Protein content of human embryonic stem cell-derived cardiac microtissues (Biowires) [1-401 of 2808]

Biowires are small engineered strips of heart tissue built around a wire from cardiomyocytes and fibroblasts made from human embryonic stem cells. Some of these microtissues also carried primitive macrophages, likewise made from stem cells and resembling the yolk-sac macrophages that first seed the fetal heart. Each microtissue was lysed whole and its proteins measured, and the material pools microtissues with and without macrophages and with and without treatments.

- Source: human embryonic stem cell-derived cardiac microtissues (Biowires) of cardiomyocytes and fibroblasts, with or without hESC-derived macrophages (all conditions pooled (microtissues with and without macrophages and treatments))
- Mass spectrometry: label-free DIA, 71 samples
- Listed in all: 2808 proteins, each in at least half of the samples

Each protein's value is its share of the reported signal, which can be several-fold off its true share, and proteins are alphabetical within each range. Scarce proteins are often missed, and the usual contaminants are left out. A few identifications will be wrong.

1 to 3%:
- ACTA1, Actin, alpha skeletal muscle [P68133]
- ACTB, Actin, cytoplasmic 1 [P60709]
- GAPDH, Glyceraldehyde-3-phosphate dehydrogenase [P04406]
- H2AC4/H2AC25/H2AC6, Histone H2A type 1-B/E [P04908]
- H2BC12/H2BC12L/H2BC5/…, Histone H2B type 1-K [O60814]
- LDHB, L-lactate dehydrogenase B chain [P07195]
- MYH6, Myosin-6 [P13533]
- TUBA1C, Tubulin alpha-1C chain [Q9BQE3]

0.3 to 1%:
- ACTG2, Actin, gamma-enteric smooth muscle [P63267]
- ALDOA, Fructose-bisphosphate aldolase A [P04075]
- ATP5F1A, ATP synthase F(1) complex subunit alpha, mitochondrial [P25705]
- ATP5F1B, ATP synthase F(1) complex subunit beta, mitochondrial [P06576]
- ATP5MF, ATP synthase F(0) complex subunit f, mitochondrial [P56134]
- ATP5MG, ATP synthase F(0) complex subunit g, mitochondrial [O75964]
- CKM, Creatine kinase M-type [P06732]
- CTSD, Cathepsin D [P07339]
- DES, Desmin [P17661]
- EEF1A1/EEF1A1P5, Elongation factor 1-alpha 1 [P68104]
- EEF1A2, Elongation factor 1-alpha 2 [Q05639]
- H4C1, Histone H4 [P62805]
- HNRNPA2B1, Heterogeneous nuclear ribonucleoproteins A2/B1 [P22626]
- HSPA8, Heat shock cognate 71 kDa protein [P11142]
- HSPB1, Heat shock protein beta-1 [P04792]
- HSPD1, 60 kDa heat shock protein, mitochondrial [P10809]
- HSPE1, 10 kDa heat shock protein, mitochondrial [P61604]
- IDH2, Isocitrate dehydrogenase [NADP], mitochondrial [P48735]
- LAMC1, Laminin subunit gamma-1 [P11047]
- MDH1, Malate dehydrogenase, cytoplasmic [P40925]
- MDH2, Malate dehydrogenase, mitochondrial [P40926]
- MYL3, Myosin light chain 3 [P08590]
- MYL4, Myosin light chain 4 [P12829]
- MYL7, Myosin regulatory light chain 2, atrial isoform [Q01449]
- PGAM1, Phosphoglycerate mutase 1 [P18669]
- PKM, Pyruvate kinase PKM [P14618]
- PPIA, Peptidyl-prolyl cis-trans isomerase A [P62937]
- PRDX1, Peroxiredoxin-1 [Q06830]
- SLC25A3, Solute carrier family 25 member 3 [Q00325]
- SLC25A4, ADP/ATP translocase 1 [P12235]
- TRAP1, Heat shock protein 75 kDa, mitochondrial [Q12931]
- TUBA4A, Tubulin alpha-4A chain [P68366]
- TUBB, Tubulin beta chain [P07437]
- VIM, Vimentin [P08670]

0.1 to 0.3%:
- ACO2, Aconitate hydratase, mitochondrial [Q99798]
- ACOT1, Acyl-coenzyme A thioesterase 1 [Q86TX2]
- ACTN2, Alpha-actinin-2 [P35609]
- AIFM1, Apoptosis-inducing factor 1, mitochondrial [O95831]
- ANXA2, Annexin A2 [P07355]
- ANXA5, Annexin A5 [P08758]
- ANXA6, Annexin A6 [P08133]
- APOE, Apolipoprotein E [P02649]
- ATP1A1, Sodium/potassium-transporting ATPase subunit alpha-1 [P05023]
- ATP1B1, Sodium/potassium-transporting ATPase subunit beta-1 [P05026]
- ATP2A2, Sarcoplasmic/endoplasmic reticulum calcium ATPase 2 [P16615]
- ATP5F1C, ATP synthase F(1) complex subunit gamma, mitochondrial [P36542]
- ATP5F1D, ATP synthase F(1) complex subunit delta, mitochondrial [P30049]
- ATP5PF, ATP synthase peripheral stalk subunit F6, mitochondrial [P18859]
- ATP5PO, ATP synthase peripheral stalk subunit OSCP, mitochondrial [P48047]
- BGN, Biglycan [P21810]
- BSG, Basigin [P35613]
- CALR, Calreticulin [P27797]
- CCT8, T-complex protein 1 subunit theta [P50990]
- CFL1, Cofilin-1 [P23528]
- CKMT2, Creatine kinase S-type, mitochondrial [P17540]
- CLTC, Clathrin heavy chain 1 [Q00610]
- COL1A1, Collagen alpha-1(I) chain [P02452]
- COL6A2, Collagen alpha-2(VI) chain [P12110]
- COL6A3, Collagen alpha-3(VI) chain [P12111]
- COX5A, Cytochrome c oxidase subunit 5A, mitochondrial [P20674]
- COX6B1, Cytochrome c oxidase subunit 6B1 [P14854]
- COX7A2, Cytochrome c oxidase subunit 7A2, mitochondrial [P14406]
- CRYAB, Alpha-crystallin B chain [P02511]
- CS, Citrate synthase, mitochondrial [O75390]
- CTNNA1, Catenin alpha-1 [P35221]
- CTSB, Cathepsin B [P07858]
- CYB5R3, NADH-cytochrome b5 reductase 3 [P00387]
- DDX39B, Spliceosome RNA helicase DDX39B [Q13838]
- ECH1, Delta(3,5)-Delta(2,4)-dienoyl-CoA isomerase, mitochondrial [Q13011]
- ECPAS, Proteasome adapter and scaffold protein ECM29 [Q5VYK3]
- ENO1, Alpha-enolase [P06733]
- ETFA, Electron transfer flavoprotein subunit alpha, mitochondrial [P13804]
- ETFB, Electron transfer flavoprotein subunit beta [P38117]
- FH, Fumarate hydratase, mitochondrial [P07954]
- FLNC, Filamin-C [Q14315]
- GPI, Glucose-6-phosphate isomerase [P06744]
- GSTP1, Glutathione S-transferase P [P09211]
- H1-4, Histone H1.4 [P10412]
- H1-5, Histone H1.5 [P16401]
- H2BC26, Histone H2B type 3-B [Q8N257]
- HADHA, Trifunctional enzyme subunit alpha, mitochondrial [P40939]
- HADHB, Trifunctional enzyme subunit beta, mitochondrial [P55084]
- HK1, Hexokinase-1 [P19367]
- HNRNPA1, Heterogeneous nuclear ribonucleoprotein A1 [P09651]
- HNRNPC, Heterogeneous nuclear ribonucleoproteins C1/C2 [P07910]
- HNRNPD, Heterogeneous nuclear ribonucleoprotein D0 [Q14103]
- HNRNPK, Heterogeneous nuclear ribonucleoprotein K [P61978]
- HNRNPL, Heterogeneous nuclear ribonucleoprotein L [P14866]
- HNRNPU, Heterogeneous nuclear ribonucleoprotein U [Q00839]
- HSP90AA1, Heat shock protein HSP 90-alpha [P07900]
- HSP90AB1, Heat shock protein HSP 90-beta [P08238]
- HSP90B1, Endoplasmin [P14625]
- HSPA5, Endoplasmic reticulum chaperone BiP [P11021]
- HSPA9, Stress-70 protein, mitochondrial [P38646]
- HSPB2, Heat shock protein beta-2 [Q16082]
- LAMB1, Laminin subunit beta-1 [P07942]
- LDB3, LIM domain-binding protein 3 [O75112]
- LDHA, L-lactate dehydrogenase A chain [P00338]
- LMNA, Prelamin-A/C [P02545]
- MACROH2A1, Core histone macro-H2A.1 [O75367]
- MB, Myoglobin [P02144]
- MGST3, Glutathione S-transferase 3, mitochondrial [O14880]
- MIF, Macrophage migration inhibitory factor [P14174]
- MT-CO2, Cytochrome c oxidase subunit 2 [P00403]
- MYH13, Myosin-13 [Q9UKX3]
- MYH7, Myosin-7 [P12883]
- MYL2, Myosin regulatory light chain 2, ventricular/cardiac muscle isoform [P10916]
- NDUFV2, NADH dehydrogenase [ubiquinone] flavoprotein 2, mitochondrial [P19404]
- NID1, Nidogen-1 [P14543]
- PCBP2, Poly(rC)-binding protein 2 [Q15366]
- PDHA1, Pyruvate dehydrogenase E1 component subunit alpha, somatic form, mitochondrial [P08559]
- PDHB, Pyruvate dehydrogenase E1 component subunit beta, mitochondrial [P11177]
- PDIA3, Protein disulfide-isomerase A3 [P30101]
- PFKP, ATP-dependent 6-phosphofructokinase, platelet type [Q01813]
- PFN1, Profilin-1 [P07737]
- PGK1, Phosphoglycerate kinase 1 [P00558]
- PGLYRP2, N-acetylmuramoyl-L-alanine amidase [Q96PD5]
- PRDX2, Peroxiredoxin-2 [P32119]
- PRDX3, Thioredoxin-dependent peroxide reductase, mitochondrial [P30048]
- PRDX5, Peroxiredoxin-5, mitochondrial [P30044]
- PRDX6, Peroxiredoxin-6 [P30041]
- PYGB, Glycogen phosphorylase, brain form [P11216]
- RAB18, Ras-related protein Rab-18 [Q9NP72]
- RAB1A, Ras-related protein Rab-1A [P62820]
- RPL14, Large ribosomal subunit protein eL14 [P50914]
- RPL18, Large ribosomal subunit protein eL18 [Q07020]
- RPL27A, Large ribosomal subunit protein uL15 [P46776]
- RPLP2, Large ribosomal subunit protein P2 [P05387]
- RPN1, Dolichyl-diphosphooligosaccharide--protein glycosyltransferase subunit 1 [P04843]
- RPS6, Small ribosomal subunit protein eS6 [P62753]
- RPS7, Small ribosomal subunit protein eS7 [P62081]
- RPS8, Small ribosomal subunit protein eS8 [P62241]
- RPS9, Small ribosomal subunit protein uS4 [P46781]
- RPSA, Small ribosomal subunit protein uS2 [P08865]
- SERPING1, Plasma protease C1 inhibitor [P05155]
- SERPINH1, Serpin H1 [P50454]
- SLC25A5, ADP/ATP translocase 2 [P05141]
- SLC25A6, ADP/ATP translocase 3 [P12236]
- SOD2, Superoxide dismutase [Mn], mitochondrial [P04179]
- SRSF3, Serine/arginine-rich splicing factor 3 [P84103]
- TGM2, Protein-glutamine gamma-glutamyltransferase 2 [P21980]
- TNNI1, Troponin I, slow skeletal muscle [P19237]
- TPI1, Triosephosphate isomerase [P60174]
- TPM1, Tropomyosin alpha-1 chain [P09493]
- TPP2, Tripeptidyl-peptidase 2 [P29144]
- TTN, Titin [Q8WZ42]
- TUBB4B, Tubulin beta-4B chain [P68371]
- TUFM, Elongation factor Tu, mitochondrial [P49411]
- UQCRC1, Cytochrome b-c1 complex subunit 1, mitochondrial [P31930]
- UQCRC2, Cytochrome b-c1 complex subunit 2, mitochondrial [P22695]
- UQCRH, Cytochrome b-c1 complex subunit 6, mitochondrial [P07919]
- VCP, Transitional endoplasmic reticulum ATPase [P55072]
- VDAC1, Non-selective voltage-gated ion channel VDAC1 [P21796]
- VDAC2, Non-selective voltage-gated ion channel VDAC2 [P45880]
- XPNPEP3, Xaa-Pro aminopeptidase 3 [Q9NQH7]
- YWHAB, 14-3-3 protein beta/alpha [P31946]
- YWHAE, 14-3-3 protein epsilon [P62258]
- YWHAZ, 14-3-3 protein zeta/delta [P63104]

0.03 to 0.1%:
- ACAA1, 3-ketoacyl-CoA thiolase, peroxisomal [P09110]
- ACAA2, 3-ketoacyl-CoA thiolase, mitochondrial [P42765]
- ACADM, Medium-chain specific acyl-CoA dehydrogenase, mitochondrial [P11310]
- ACADVL, Very long-chain specific acyl-CoA dehydrogenase, mitochondrial [P49748]
- ACAT1, Acetyl-CoA acetyltransferase, mitochondrial [P24752]
- ACTN1, Alpha-actinin-1 [P12814]
- ACTR1B, Beta-centractin [P42025]
- ADPRHL1, Inactive ADP-ribosyltransferase ARH2 [Q8NDY3]
- AHCY, Adenosylhomocysteinase [P23526]
- AHNAK, Neuroblast differentiation-associated protein AHNAK [Q09666]
- ALDH2, Aldehyde dehydrogenase, mitochondrial [P05091]
- ALDH4A1, Delta-1-pyrroline-5-carboxylate dehydrogenase, mitochondrial [P30038]
- ALDH7A1, Alpha-aminoadipic semialdehyde dehydrogenase [P49419]
- ALDOC, Fructose-bisphosphate aldolase C [P09972]
- ANP32A, Acidic leucine-rich nuclear phosphoprotein 32 family member A [P39687]
- APOBEC2, C->U-editing enzyme APOBEC-2 [Q9Y235]
- ARF4, ADP-ribosylation factor 4 [P18085]
- ARL6IP5, PRA1 family protein 3 [O75915]
- ARPC4, Actin-related protein 2/3 complex subunit 4 [P59998]
- ATP5ME, ATP synthase F(0) complex subunit e, mitochondrial [P56385]
- ATP5PB, ATP synthase peripheral stalk subunit b, mitochondrial [P24539]
- ATP5PD, ATP synthase peripheral stalk subunit d, mitochondrial [O75947]
- BAG3, BAG family molecular chaperone regulator 3 [O95817]
- BCAM, Basal cell adhesion molecule [P50895]
- C1RL, Complement C1r subcomponent-like protein [Q9NZP8]
- CANX, Calnexin [P27824]
- CAPN1, Calpain-1 catalytic subunit [P07384]
- CAV1, Caveolin-1 [Q03135]
- CAVIN1, Caveolae-associated protein 1 [Q6NZI2]
- CBX3, Chromobox protein homolog 3 [Q13185]
- CCT3, T-complex protein 1 subunit gamma [P49368]
- CCT4, T-complex protein 1 subunit delta [P50991]
- CCT6A, T-complex protein 1 subunit zeta [P40227]
- CKAP4, Cytoskeleton-associated protein 4 [Q07065]
- CKB, Creatine kinase B-type [P12277]
- COL18A1, Collagen alpha-1(XVIII) chain [P39060]
- COL6A1, Collagen alpha-1(VI) chain [P12109]
- COX4I1, Cytochrome c oxidase subunit 4 isoform 1, mitochondrial [P13073]
- COX5B, Cytochrome c oxidase subunit 5B, mitochondrial [P10606]
- CP, Ceruloplasmin [P00450]
- CRIP2, Cysteine-rich protein 2 [P52943]
- CSRP3, Cysteine and glycine-rich protein 3 [P50461]
- CYC1, Cytochrome c1, heme protein, mitochondrial [P08574]
- DCN, Decorin [P07585]
- DDOST, Dolichyl-diphosphooligosaccharide--protein glycosyltransferase 48 kDa subunit [P39656]
- DDX1, ATP-dependent RNA helicase DDX1 [Q92499]
- DDX17, Probable ATP-dependent RNA helicase DDX17 [Q92841]
- DDX3X, ATP-dependent RNA helicase DDX3X [O00571]
- DECR1, 2,4-dienoyl-CoA reductase [(3E)-enoyl-CoA-producing], mitochondrial [Q16698]
- DLAT, Dihydrolipoyllysine-residue acetyltransferase component of pyruvate dehydrogenase complex, mitochondrial [P10515]
- DLD, Dihydrolipoyl dehydrogenase, mitochondrial [P09622]
- DLST, Dihydrolipoyllysine-residue succinyltransferase component of 2-oxoglutarate dehydrogenase complex, mitochondrial [P36957]
- DPYSL2, Dihydropyrimidinase-related protein 2 [Q16555]
- DSP, Desmoplakin [P15924]
- DSTN, Destrin [P60981]
- DYNC1H1, Cytoplasmic dynein 1 heavy chain 1 [Q14204]
- ECI1, Enoyl-CoA delta isomerase 1, mitochondrial [P42126]
- EEF1B2, Elongation factor 1-beta [P24534]
- EEF1G, Elongation factor 1-gamma [P26641]
- EEF2, Elongation factor 2 [P13639]
- EIF3L, Eukaryotic translation initiation factor 3 subunit L [Q9Y262]
- EIF4A1, Eukaryotic initiation factor 4A-I [P60842]
- EIF5A, Eukaryotic translation initiation factor 5A-1 [P63241]
- ENO2, Gamma-enolase [P09104]
- ENO3, Beta-enolase [P13929]
- EZR, Ezrin [P15311]
- FABP3, Fatty acid-binding protein, heart [P05413]
- FAM162A, Protein FAM162A [Q96A26]
- FBN2, Fibrillin-2 [P35556]
- FHL2, Four and a half LIM domains protein 2 [Q14192]
- FKBP10, Peptidyl-prolyl cis-trans isomerase FKBP10 [Q96AY3]
- FTL, Ferritin light chain [P02792]
- GALE, UDP-glucose 4-epimerase [Q14376]
- GANAB, Neutral alpha-glucosidase AB [Q14697]
- GATD3, Glutamine amidotransferase-like class 1 domain-containing protein 3, mitochondrial [P0DPI2]
- GDI2, Rab GDP dissociation inhibitor beta [P50395]
- GLUD1, Glutamate dehydrogenase 1, mitochondrial [P00367]
- GNB1, Guanine nucleotide-binding protein G(I)/G(S)/G(T) subunit beta-1 [P62873]
- GOT1, Aspartate aminotransferase, cytoplasmic [P17174]
- GOT2, Aspartate aminotransferase, mitochondrial [P00505]
- GPNMB, Transmembrane glycoprotein NMB [Q14956]
- GSN, Gelsolin [P06396]
- H1-0, Histone H1.0 [P07305]
- H2AC20/H2AC18, Histone H2A type 2-C [Q16777]
- HADH, Hydroxyacyl-coenzyme A dehydrogenase, mitochondrial [Q16836]
- HIBADH, 3-hydroxyisobutyrate dehydrogenase, mitochondrial [P31937]
- HMGB1, High mobility group protein B1 [P09429]
- HNRNPA0, Heterogeneous nuclear ribonucleoprotein A0 [Q13151]
- HNRNPA3, Heterogeneous nuclear ribonucleoprotein A3 [P51991]
- HNRNPH1, Heterogeneous nuclear ribonucleoprotein H [P31943]
- HNRNPM, Heterogeneous nuclear ribonucleoprotein M [P52272]
- HNRNPR, Heterogeneous nuclear ribonucleoprotein R [O43390]
- HSD17B10, 3-hydroxyacyl-CoA dehydrogenase type-2 [Q99714]
- HSD17B12, Very-long-chain 3-oxoacyl-CoA reductase [Q53GQ0]
- HSD17B4, Peroxisomal multifunctional enzyme type 2 [P51659]
- HSDL2, Hydroxysteroid dehydrogenase-like protein 2 [Q6YN16]
- HSPA1A/HSPA1B, Heat shock 70 kDa protein 1A [P0DMV8]
- HSPB7, Heat shock protein beta-7 [Q9UBY9]
- HSPG2, Basement membrane-specific heparan sulfate proteoglycan core protein [P98160]
- HTRA1, Serine protease HTRA1 [Q92743]
- IDH1, Isocitrate dehydrogenase [NADP] cytoplasmic [O75874]
- IDH3A, Isocitrate dehydrogenase [NAD] subunit alpha, mitochondrial [P50213]
- IGF2BP1, Insulin-like growth factor 2 mRNA-binding protein 1 [Q9NZI8]
- IGLL5/IGLC6/IGLC1/…, Immunoglobulin lambda-like polypeptide 5 [B9A064]
- ILF3, Interleukin enhancer-binding factor 3 [Q12906]
- IMMT, MICOS complex subunit MIC60 [Q16891]
- ITGB1, Integrin beta-1 [P05556]
- KRT8, Keratin, type II cytoskeletal 8 [P05787]
- LAMB2, Laminin subunit beta-2 [P55268]
- LAMP1, Lysosome-associated membrane glycoprotein 1 [P11279]
- LAMP2, Lysosome-associated membrane glycoprotein 2 [P13473]
- LGALS1, Galectin-1 [P09382]
- LMAN1, Protein ERGIC-53 [P49257]
- LRPPRC, Leucine-rich PPR motif-containing protein, mitochondrial [P42704]
- MLYCD, Malonyl-CoA decarboxylase, mitochondrial [O95822]
- MRPL16, Large ribosomal subunit protein uL16m [Q9NX20]
- MYBPC3, Myosin-binding protein C, cardiac-type [Q14896]
- MYDGF, Myeloid-derived growth factor [Q969H8]
- MYH10, Myosin-10 [P35580]
- MYH9, Myosin-9 [P35579]
- NAP1L1, Nucleosome assembly protein 1-like 1 [P55209]
- NCEH1, Neutral cholesterol ester hydrolase 1 [Q6PIU2]
- NCL, Nucleolin [P19338]
- NDUFA13, NADH dehydrogenase [ubiquinone] 1 alpha subcomplex subunit 13 [Q9P0J0]
- NDUFA8, NADH dehydrogenase [ubiquinone] 1 alpha subcomplex subunit 8 [P51970]
- NDUFA9, NADH dehydrogenase [ubiquinone] 1 alpha subcomplex subunit 9, mitochondrial [Q16795]
- NDUFB10, NADH dehydrogenase [ubiquinone] 1 beta subcomplex subunit 10 [O96000]
- NDUFB4, NADH dehydrogenase [ubiquinone] 1 beta subcomplex subunit 4 [O95168]
- NDUFS1, NADH-ubiquinone oxidoreductase 75 kDa subunit, mitochondrial [P28331]
- NDUFS2, NADH dehydrogenase [ubiquinone] iron-sulfur protein 2, mitochondrial [O75306]
- NDUFS3, NADH dehydrogenase [ubiquinone] iron-sulfur protein 3, mitochondrial [O75489]
- NDUFV1, NADH dehydrogenase [ubiquinone] flavoprotein 1, mitochondrial [P49821]
- NID2, Nidogen-2 [Q14112]
- NNT, NAD(P) transhydrogenase, mitochondrial [Q13423]
- NONO, Non-POU domain-containing octamer-binding protein [Q15233]
- NPM1, Nucleophosmin [P06748]
- OBSCN, Obscurin [Q5VST9]
- OGDH, 2-oxoglutarate dehydrogenase complex component E1 [Q02218]
- P4HB, Protein disulfide-isomerase [P07237]
- PALLD, Palladin [Q8WX93]
- PARK7, Parkinson disease protein 7 [Q99497]
- PCBP1, Poly(rC)-binding protein 1 [Q15365]
- PCMT1, Protein-L-isoaspartate(D-aspartate) O-methyltransferase [P22061]
- PDK1, [Pyruvate dehydrogenase (acetyl-transferring)] kinase isozyme 1, mitochondrial [Q15118]
- PDLIM1, PDZ and LIM domain protein 1 [O00151]
- PDLIM5, PDZ and LIM domain protein 5 [Q96HC4]
- PFKM, ATP-dependent 6-phosphofructokinase, muscle type [P08237]
- PGM1, Phosphoglucomutase-1 [P36871]
- PGRMC2, Membrane-associated progesterone receptor component 2 [O15173]
- PHB1, Prohibitin 1 [P35232]
- PHB2, Prohibitin-2 [Q99623]
- PLEC, Plectin [Q15149]
- PLIN2, Perilipin-2 [Q99541]
- PPIB, Peptidyl-prolyl cis-trans isomerase B [P23284]
- PPP2CA, Serine/threonine-protein phosphatase 2A catalytic subunit alpha isoform [P67775]
- PPP2R1A, Serine/threonine-protein phosphatase 2A 65 kDa regulatory subunit A alpha isoform [P30153]
- PRKAR2A, cAMP-dependent protein kinase type II-alpha regulatory subunit [P13861]
- PRPF19, Pre-mRNA-processing factor 19 [Q9UMS4]
- PSAP, Prosaposin [P07602]
- PTGES3, Prostaglandin E synthase 3 [Q15185]
- PYGM, Glycogen phosphorylase, muscle form [P11217]
- RAB7A, Ras-related protein Rab-7a [P51149]
- RACK1, Small ribosomal subunit protein RACK1 [P63244]
- RAN, GTP-binding nuclear protein Ran [P62826]
- RARS1, Arginine--tRNA ligase, cytoplasmic [P54136]
- RBMX, RNA-binding motif protein, X chromosome [P38159]
- RNH1, Ribonuclease inhibitor [P13489]
- RPL10, Large ribosomal subunit protein uL16 [P27635]
- RPL11, Large ribosomal subunit protein uL5 [P62913]
- RPL13, Large ribosomal subunit protein eL13 [P26373]
- RPL13A, Large ribosomal subunit protein uL13 [P40429]
- RPL15, Large ribosomal subunit protein eL15 [P61313]
- RPL18A, Large ribosomal subunit protein eL20 [Q02543]
- RPL22, Large ribosomal subunit protein eL22 [P35268]
- RPL23A, Large ribosomal subunit protein uL23 [P62750]
- RPL24, Large ribosomal subunit protein eL24 [P83731]
- RPL26/RPL26L1, Large ribosomal subunit protein uL24 [P61254]
- RPL30, Large ribosomal subunit protein eL30 [P62888]
- RPL31, Large ribosomal subunit protein eL31 [P62899]
- RPL38, Large ribosomal subunit protein eL38 [P63173]
- RPL4, Large ribosomal subunit protein uL4 [P36578]
- RPL6, Large ribosomal subunit protein eL6 [Q02878]
- RPL7, Large ribosomal subunit protein uL30 [P18124]
- RPL7A, Large ribosomal subunit protein eL8 [P62424]
- RPLP0, Large ribosomal subunit protein uL10 [P05388]
- RPS11, Small ribosomal subunit protein uS17 [P62280]
- RPS14, Small ribosomal subunit protein uS11 [P62263]
- RPS16, Small ribosomal subunit protein uS9 [P62249]
- RPS18, Small ribosomal subunit protein uS13 [P62269]
- RPS27A, Ubiquitin-ribosomal protein eS31 fusion protein [P62979]
- RPS28, Small ribosomal subunit protein eS28 [P62857]
- RPS3, Small ribosomal subunit protein uS3 [P23396]
- RPS3A, Small ribosomal subunit protein eS1 [P61247]
- RPS4X, Small ribosomal subunit protein eS4, X isoform [P62701]
- RPS5, Small ribosomal subunit protein uS7 [P46782]
- S100A4, Protein S100-A4 [P26447]
- SDHA, Succinate dehydrogenase [ubiquinone] flavoprotein subunit, mitochondrial [P31040]
- SDHB, Succinate dehydrogenase [ubiquinone] iron-sulfur subunit, mitochondrial [P21912]
- SF3B1, Splicing factor 3B subunit 1 [O75533]
- SFPQ, Splicing factor, proline- and glutamine-rich [P23246]
- SFXN1, Sideroflexin-1 [Q9H9B4]
- SLC25A11, Mitochondrial 2-oxoglutarate/malate carrier protein [Q02978]
- SLC8A1, Sodium/calcium exchanger 1 [P32418]
- SNRPD3, Small nuclear ribonucleoprotein Sm D3 [P62318]
- SNTA1, Alpha-1-syntrophin [Q13424]
- SPTAN1, Spectrin alpha chain, non-erythrocytic 1 [Q13813]
- SPTBN1, Spectrin beta chain, non-erythrocytic 1 [Q01082]
- SRP14, Signal recognition particle 14 kDa protein [P37108]
- SRSF1, Serine/arginine-rich splicing factor 1 [Q07955]
- SRSF7, Serine/arginine-rich splicing factor 7 [Q16629]
- SSR4, Translocon-associated protein subunit delta [P51571]
- STIP1, Stress-induced-phosphoprotein 1 [P31948]
- SUCLA2, Succinate--CoA ligase [ADP-forming] subunit beta, mitochondrial [Q9P2R7]
- TARDBP, TAR DNA-binding protein 43 [Q13148]
- TCP1, T-complex protein 1 subunit alpha [P17987]
- TFRC, Transferrin receptor protein 1 [P02786]
- TKT, Transketolase [P29401]
- TMEM126A, Transmembrane protein 126A [Q9H061]
- TNNT2, Troponin T, cardiac muscle [P45379]
- TOMM22, Mitochondrial import receptor subunit TOM22 homolog [Q9NS69]
- TRIM28, Transcription intermediary factor 1-beta [Q13263]
- TUBB2A, Tubulin beta-2A chain [Q13885]
- TUBB6, Tubulin beta-6 chain [Q9BUF5]
- UBA1, Ubiquitin-like modifier-activating enzyme 1 [P22314]
- UNC45B, Protein unc-45 homolog B [Q8IWX7]
- UQCRFS1, Cytochrome b-c1 complex subunit Rieske, mitochondrial [P47985]
- USP14, Ubiquitin carboxyl-terminal hydrolase 14 [P54578]
- USP5, Ubiquitin carboxyl-terminal hydrolase 5 [P45974]
- VAT1, Synaptic vesicle membrane protein VAT-1 homolog [Q99536]
- VDAC3, Non-selective voltage-gated ion channel VDAC3 [Q9Y277]
- WDR1, WD repeat-containing protein 1 [O75083]
- XIRP1, Xin actin-binding repeat-containing protein 1 [Q702N8]
- XRCC5, X-ray repair cross-complementing protein 5 [P13010]
- XRCC6, X-ray repair cross-complementing protein 6 [P12956]
- YWHAG, 14-3-3 protein gamma [P61981]

Sarcomeric proteins of immature cardiomyocytes are prominent: the alpha heavy chain MYH6, skeletal alpha-actin ACTA1, the fetal and atrial light chains MYL4 and MYL7, and the ventricular light chain MYL3. Glycolytic enzymes (GAPDH, PGAM1) and lactate dehydrogenase (LDHB) rank alongside mitochondrial ATP synthase subunits and malate dehydrogenase. Because conditions are pooled, this is an average over microtissues that differ in macrophage content and treatment, and proteins carried over from the culture medium may be present. The replicates are individual microtissues built from cells differentiated from embryonic stem cells, not tissue from separate donors.